# UBA1 (Ubiquitin-activating enzyme E1), Chlamydomonas reinhardtii

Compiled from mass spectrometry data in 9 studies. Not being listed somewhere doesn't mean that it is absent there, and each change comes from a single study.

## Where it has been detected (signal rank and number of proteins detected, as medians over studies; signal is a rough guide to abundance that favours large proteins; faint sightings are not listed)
- cultured cells	rank 400 of 1600 (6 studies, 140 to 540)

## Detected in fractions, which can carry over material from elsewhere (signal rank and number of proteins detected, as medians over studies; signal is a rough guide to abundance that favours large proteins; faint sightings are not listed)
- flagella, membrane and matrix	rank 24 of 560 (1 study)
- cultured cells, extracellular vesicles	rank 240 of 1400 (1 study)
- cultured cells, culture medium	rank 180 of 690 (1 study)